## pdeA (Probable cyclic di-GMP phosphodiesterase PdeA) in Escherichia coli

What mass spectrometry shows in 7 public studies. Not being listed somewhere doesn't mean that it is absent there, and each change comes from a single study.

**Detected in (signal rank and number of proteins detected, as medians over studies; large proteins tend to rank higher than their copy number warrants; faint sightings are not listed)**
• cultured cells	#1600 of 2400 (4 studies, 1200 to 1700)

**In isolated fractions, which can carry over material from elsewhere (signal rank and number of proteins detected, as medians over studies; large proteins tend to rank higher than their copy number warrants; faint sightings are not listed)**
• cultured cells, membrane vesicles, gradient fraction 4	#340 of 2000 (1 study)
• cultured cells, protein aggregates	#390 of 2400 (1 study)
• cultured cells, membrane vesicles, gradient fraction 5	#360 of 2000 (1 study)
• cultured cells, membrane vesicles, gradient fraction 3	#370 of 1600 (1 study)
• cultured cells, membrane vesicles, gradient fraction 6	#430 of 2000 (1 study)
• cultured cells, membranes	#510 of 2000 (1 study)
• cultured cells, membrane vesicles, gradient fraction 7	#540 of 2000 (1 study)

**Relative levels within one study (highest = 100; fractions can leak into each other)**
• fractions of cultured cells: membrane vesicles, gradient fraction 4 100, membrane vesicles, gradient fraction 5 85, membrane vesicles, gradient fraction 3 80, membrane vesicles, gradient fraction 6 66, down to membrane vesicles 35

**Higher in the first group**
• Escherichia coli ATCC 25922 grown to early stationary phase in Mueller-Hinton broth; nitroxoline-resistant mutant M7 vs wild type: 1.5× (n=4)